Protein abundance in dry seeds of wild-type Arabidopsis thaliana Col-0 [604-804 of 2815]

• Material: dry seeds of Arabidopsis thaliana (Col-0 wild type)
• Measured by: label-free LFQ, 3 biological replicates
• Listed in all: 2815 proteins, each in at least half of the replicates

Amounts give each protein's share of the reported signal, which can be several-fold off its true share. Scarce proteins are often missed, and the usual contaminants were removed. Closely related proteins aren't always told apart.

gene,protein,abundance (%),detected_in
At3g03100,Probable NADH dehydrogenase [ubiquinone] 1 alpha subcomplex subunit 12,0.013,3/3
THI1,"Thiamine thiazole synthase, chloroplastic",0.013,3/3
SBT1.7,Subtilisin-like protease SBT1.7,0.013,3/3
FKBP62,Peptidyl-prolyl cis-trans isomerase FKBP62,0.013,3/3
At5g19860,Uncharacterized protein,0.013,3/3
At5g06060,Tropinone reductase homolog At5g06060,0.013,3/3
AT5G08570.3,,0.013,3/3
At5g08300/At5g23250,"Succinate--CoA ligase [ADP-forming] subunit alpha-1, mitochondrial",0.013,3/3
LTPG22,Non-specific lipid transfer protein GPI-anchored 22,0.013,3/3
RPS27D,Small ribosomal subunit protein eS27w,0.013,3/3
At5g25754,Eukaryotic translation initiation factor 3 subunit L,0.013,3/3
CAT2,Catalase-2,0.013,3/3
VHA-B1/VHA-B3,V-type proton ATPase subunit B1,0.013,3/3
MSRB2,"Peptide methionine sulfoxide reductase B2, chloroplastic",0.012,3/3
IPT3,"Adenylate isopentenyltransferase 3, chloroplastic",0.012,2/3
BTR1,Protein BTR1,0.012,3/3
RPS3B,Small ribosomal subunit protein uS3y,0.012,3/3
AT1G19140.1,,0.012,3/3
LFNR2,"Ferredoxin--NADP reductase, leaf isozyme 2, chloroplastic",0.012,3/3
RPL12C/RPL12A,Large ribosomal subunit protein bL12cx,0.012,3/3
At5g52420,DUF7733 domain-containing protein,0.012,3/3
RABA1B,Ras-related protein RABA1b,0.012,3/3
BCCP1,"Biotin carboxyl carrier protein of acetyl-CoA carboxylase 1, chloroplastic",0.012,3/3
OEP37,"Outer envelope pore protein 37, chloroplastic",0.012,3/3
ACLA-3,ATP-citrate synthase alpha chain protein 3,0.012,3/3
CSP3,Cold shock domain-containing protein 3,0.012,3/3
RD21A,Cysteine proteinase RD21A,0.012,3/3
At4g27530,(thale cress) hypothetical protein,0.012,3/3
At4g22670,FAM10 family protein At4g22670,0.012,3/3
CSY3,"Citrate synthase 3, peroxisomal",0.012,3/3
HSP17.6B,17.6 kDa class I heat shock protein 2,0.012,3/3
At1g07040,"2-oxoadipate dioxygenase/decarboxylase, chloroplastic",0.012,3/3
AT1G19900.1,,0.012,3/3
At3g22845,Transmembrane emp24 domain-containing protein p24beta3,0.012,3/3
CAD1,Probable cinnamyl alcohol dehydrogenase 1,0.012,3/3
RPT3,26S proteasome regulatory subunit 6B homolog,0.012,3/3
PGM2,"Probable 2,3-bisphosphoglycerate-independent phosphoglycerate mutase 2",0.012,3/3
AED3,Aspartyl protease AED3,0.012,3/3
CCT7,T-complex protein 1 subunit eta,0.012,3/3
GAL1,Galactokinase,0.012,3/3
DIM,Delta(24)-sterol reductase,0.012,3/3
ASPG1,Protein ASPARTIC PROTEASE IN GUARD CELL 1,0.012,3/3
At4g24830,"Argininosuccinate synthase, chloroplastic",0.012,3/3
DHAD,"Dihydroxy-acid dehydratase, chloroplastic",0.012,3/3
ACX1,Peroxisomal acyl-coenzyme A oxidase 1,0.012,3/3
PYRD,"Dihydroorotate dehydrogenase (quinone), mitochondrial",0.012,3/3
ASN1,Asparagine synthetase [glutamine-hydrolyzing] 1,0.012,3/3
AT1G29250.1,,0.012,3/3
ATJ3,Chaperone protein dnaJ 3,0.012,3/3
VDAC2,Mitochondrial outer membrane protein porin 2,0.012,3/3
DBP,Remorin,0.012,3/3
CCT4,T-complex protein 1 subunit delta,0.012,3/3
AT3G53750.2,actin 3,0.012,3/3
RPN2,Dolichyl-diphosphooligosaccharide--protein glycosyltransferase subunit 2,0.012,3/3
ALDH6B2,"Methylmalonate-semialdehyde dehydrogenase [acylating], mitochondrial",0.012,3/3
HAT,Zinc finger BED domain-containing protein DAYSLEEPER,0.012,3/3
VSR4,Vacuolar-sorting receptor 4,0.012,3/3
PBG1,Proteasome subunit beta type-4,0.012,3/3
TIF3A1,Eukaryotic translation initiation factor 3 subunit A,0.012,3/3
At1g50380,Prolyl endopeptidase,0.011,3/3
IPS2,Inositol-3-phosphate synthase isozyme 2,0.011,3/3
ALDH12A1,"Delta-1-pyrroline-5-carboxylate dehydrogenase 12A1, mitochondrial",0.011,3/3
TSN2,Ribonuclease TUDOR 2,0.011,3/3
FIP1,GEM-like protein 1,0.011,3/3
At2g25770,Polyketide cyclase/dehydrase and lipid transport superfamily protein,0.011,3/3
RPN2A,26S proteasome non-ATPase regulatory subunit 1 homolog A,0.011,3/3
RPT5A/RPT5B,26S proteasome regulatory subunit 6A homolog A,0.011,3/3
At3g12800,"Peroxisomal 2,4-dienoyl-CoA reductase [(3E)-enoyl-CoA-producing]",0.011,3/3
At5g65750,"2-oxoglutarate dehydrogenase, E1 component",0.011,3/3
VTE3,"2-methyl-6-phytyl-1,4-hydroquinone methyltransferase, chloroplastic",0.011,3/3
RAD52-2,"DNA repair RAD52-like protein 2, chloroplastic",0.011,3/3
CCT1,T-complex protein 1 subunit alpha,0.011,3/3
MEE23,Monolignol oxidoreductase AtBBE-like 15,0.011,3/3
HSBP,Heat shock factor-binding protein,0.011,3/3
SDH5,"Succinate dehydrogenase subunit 5, mitochondrial",0.011,3/3
AT2G30200.1,EMBRYO DEFECTIVE 3147,0.011,3/3
At5g05010,Coatomer subunit delta,0.011,3/3
RPN1A,26S proteasome non-ATPase regulatory subunit 2 homolog A,0.011,3/3
OBAP1B,Oil body-associated protein 1B,0.011,3/3
FLA7,Fasciclin-like arabinogalactan protein 7,0.011,3/3
SDR3c,Short-chain dehydrogenase reductase 3c,0.011,3/3
VHA-H,V-type proton ATPase subunit H,0.011,3/3
MDAR1,"Monodehydroascorbate reductase 1, peroxisomal",0.011,3/3
MSR4,"Peptide methionine sulfoxide reductase A4, chloroplastic",0.011,3/3
At5g58490,NAD-dependent epimerase/dehydratase domain-containing protein,0.011,3/3
FBA1,"Fructose-bisphosphate aldolase 1, chloroplastic",0.011,3/3
UVR8,Ultraviolet-B receptor UVR8,0.011,3/3
BCCP2,"Biotin carboxyl carrier protein of acetyl-CoA carboxylase 2, chloroplastic",0.011,3/3
IMPA2,Importin subunit alpha-2,0.011,3/3
ALDH5F1,"Succinate-semialdehyde dehydrogenase, mitochondrial",0.011,3/3
CAC3,"Acetyl-coenzyme A carboxylase carboxyl transferase subunit alpha, chloroplastic",0.011,3/3
SDR1,(+)-neomenthol dehydrogenase,0.011,3/3
SSU1,3-isopropylmalate dehydratase small subunit 1,0.011,3/3
YchF1,Obg-like ATPase 1,0.011,3/3
CSY4,"Citrate synthase 4, mitochondrial",0.011,3/3
CSD2,"Superoxide dismutase [Cu-Zn] 2, chloroplastic",0.011,3/3
CCT6A,T-complex protein 1 subunit zeta 1,0.011,3/3
At1g02816,Uncharacterized protein,0.011,3/3
PSB28,"Photosystem II reaction center PSB28 protein, chloroplastic",0.011,3/3
CPN10,"10 kDa chaperonin, mitochondrial",0.011,3/3
psbD,Photosystem II D2 protein,0.011,3/3
At5g04885,Uncharacterized protein At5g04885,0.011,3/3
CBSCBS2,SNF1-related protein kinase regulatory subunit gamma-1-like,0.011,3/3
PYRB,"Aspartate carbamoyltransferase, chloroplastic",0.011,3/3
At1g30630,Coatomer subunit epsilon-1,0.011,3/3
psaD1/PSAD2,"Photosystem I reaction center subunit II-1, chloroplastic",0.011,3/3
NAD9,NADH dehydrogenase [ubiquinone] iron-sulfur protein 3,0.011,3/3
CRT2,Calreticulin-2,0.011,3/3
At5g58090,"Glucan endo-1,3-beta-glucosidase 6",0.011,3/3
UXS3,UDP-glucuronic acid decarboxylase 3,0.011,3/3
STR4,"Rhodanese-like domain-containing protein 4, chloroplastic",0.011,3/3
At1g08170,Histone H2B.2,0.011,3/3
At5g17190,Endoplasmic reticulum transmembrane protein,0.011,3/3
At2g10940,At2g10940/F15K19.1,0.011,3/3
RPS3C,Small ribosomal subunit protein uS3x,0.011,3/3
OST48,Dolichyl-diphosphooligosaccharide--protein glycosyltransferase 48 kDa subunit,0.01,3/3
SFGH,S-formylglutathione hydrolase,0.01,3/3
MSI4,WD-40 repeat-containing protein MSI4,0.01,3/3
CCT8,T-complex protein 1 subunit theta,0.01,3/3
At2g34460,"Uncharacterized protein At2g34460, chloroplastic",0.01,3/3
BGAL6,Beta-galactosidase 6,0.01,3/3
At4g27450,(thale cress) hypothetical protein,0.01,3/3
At5g11680,Classical AGP protein,0.01,3/3
RPS10B,Small ribosomal subunit protein eS10y,0.01,3/3
At1g21440,At1g21440,0.01,3/3
LTA2,"Dihydrolipoyllysine-residue acetyltransferase component 4 of pyruvate dehydrogenase complex, chloroplastic",0.01,3/3
AKR4C8,Aldo-keto reductase family 4 member C8,0.01,3/3
FUC95A,Alpha-L-fucosidase 2,0.01,3/3
VHA-C,V-type proton ATPase subunit C,0.01,3/3
TUBA6,Tubulin alpha-6 chain,0.01,3/3
PAB1,Proteasome subunit alpha type-2-A,0.01,3/3
ACT2/ACT8,Actin-2,0.01,3/3
UBA1,Ubiquitin-activating enzyme E1 1,0.01,3/3
PAP2,"Probable plastid-lipid-associated protein 2, chloroplastic",0.01,3/3
HSP70-9,"Heat shock 70 kDa protein 9, mitochondrial",0.01,3/3
At2g40290,Eukaryotic translation initiation factor 2 subunit alpha homolog,0.01,3/3
psaC,Photosystem I iron-sulfur center,0.01,3/3
At1g62000,UPF0540 protein At1g62000,0.01,3/3
At4g00585,Transmembrane protein,0.01,2/3
At3g07230,Wound-induced basic protein,0.01,3/3
At3g62360,Uncharacterized protein At3g62360,0.01,3/3
PHB1,"Prohibitin-1, mitochondrial",0.01,3/3
At1g47657,Uncharacterized protein,0.01,3/3
RPS7C,Small ribosomal subunit protein eS7x,0.01,3/3
TIC62,"Protein TIC 62, chloroplastic",0.01,2/3
NAA15,N-terminal acetyltransferase A complex auxiliary subunit NAA15,0.01,3/3
SKP1A/SKP1B,SKP1-like protein 1A,0.0099,3/3
ASP5,"Aspartate aminotransferase, chloroplastic",0.0099,3/3
PAP4,"Probable plastid-lipid-associated protein 4, chloroplastic",0.0098,3/3
HMGS,Hydroxymethylglutaryl-CoA synthase,0.0098,3/3
ATPC,"ATP synthase subunit gamma, mitochondrial",0.0098,3/3
CP31B,"RNA-binding protein CP31B, chloroplastic",0.0098,3/3
TUBB4,Tubulin beta-4 chain,0.0098,3/3
GLO1,Glycolate oxidase 1,0.0097,3/3
SNX1,Sorting nexin 1,0.0097,3/3
ASD2,Alpha-L-arabinofuranosidase 2,0.0097,3/3
PGL3,"6-phosphogluconolactonase 3, chloroplastic",0.0097,3/3
APM1,Aminopeptidase M1,0.0096,3/3
At5g06290,"2-Cys peroxiredoxin BAS1-like, chloroplastic",0.0096,3/3
ECHIA,"Probable enoyl-CoA hydratase 1, peroxisomal",0.0096,3/3
RPN8A,26S proteasome non-ATPase regulatory subunit 7 homolog A,0.0096,3/3
PIP2-7,Aquaporin PIP2-7,0.0096,3/3
LYM2,LysM domain-containing GPI-anchored protein 2,0.0096,3/3
RPN6,26S proteasome non-ATPase regulatory subunit 11 homolog,0.0096,3/3
PGI1,"Glucose-6-phosphate isomerase 1, chloroplastic",0.0096,3/3
UGT89C1,Flavonol 7-O-rhamnosyltransferase,0.0095,3/3
PAA2,Proteasome subunit alpha type-6-B,0.0095,3/3
VAMP721/VAMP722,Vesicle-associated membrane protein 721,0.0095,3/3
At1g52360,Coatomer subunit beta'-2,0.0095,3/3
PSAH1/PSAH2,"Photosystem I reaction center subunit VI-1, chloroplastic",0.0095,3/3
ADK1,Adenylate kinase 4,0.0094,3/3
VTI11,Vesicle transport v-SNARE 11,0.0094,3/3
RBG2,"Glycine-rich RNA-binding protein 2, mitochondrial",0.0094,3/3
RPN11,26S proteasome non-ATPase regulatory subunit 14 homolog,0.0094,3/3
BGLU44,Beta-glucosidase 44,0.0093,3/3
PKP1,"Plastidial pyruvate kinase 1, chloroplastic",0.0093,3/3
GSDA,Guanosine deaminase,0.0093,3/3
CAT1,Catalase-1,0.0093,3/3
At5g52840,"Probable NADH dehydrogenase [ubiquinone] 1 alpha subcomplex subunit 5, mitochondrial",0.0093,3/3
SBP1,Selenium-binding protein 1,0.0093,3/3
At3g61260,Uncharacterized protein At3g61260,0.0093,3/3
RPT1A,26S proteasome regulatory subunit 7 homolog A,0.0093,3/3
WDL4,Protein WVD2-like 4,0.0093,2/3
ARPN,Basic blue protein,0.0093,3/3
GAMMACA2,"Gamma carbonic anhydrase 2, mitochondrial",0.0093,3/3
G6PD6,"Glucose-6-phosphate 1-dehydrogenase 6, cytoplasmic",0.0092,3/3
TSB1,"Tryptophan synthase beta chain 1, chloroplastic",0.0092,3/3
ASP1,"Aspartate aminotransferase, mitochondrial",0.0092,3/3
At1g23190,"Probable phosphoglucomutase, cytoplasmic 1",0.0092,3/3
HACL,2-hydroxyacyl-CoA lyase,0.0092,3/3
EMB1467,"NADH dehydrogenase [ubiquinone] iron-sulfur protein 1, mitochondrial",0.0092,3/3
QCR7-1/QCR7-2,"Cytochrome b-c1 complex subunit 7-1, mitochondrial",0.0092,3/3
GSTU16,Glutathione S-transferase U16,0.0091,3/3
MTACP2,"Acyl carrier protein 2, mitochondrial",0.0091,3/3
At3g12050,Uncharacterized protein At3g12050,0.0091,3/3
RABD1,Ras-related protein RABD1,0.0091,3/3
SEC13B,Protein transport protein SEC13 homolog B,0.009,3/3
UBL5,Ubiquitin-like protein 5,0.009,3/3
At5g53895,Uncharacterized protein,0.009,3/3
At1g02700,(thale cress) hypothetical protein,0.009,3/3
PAO,"Pheophorbide a oxygenase, chloroplastic",0.009,3/3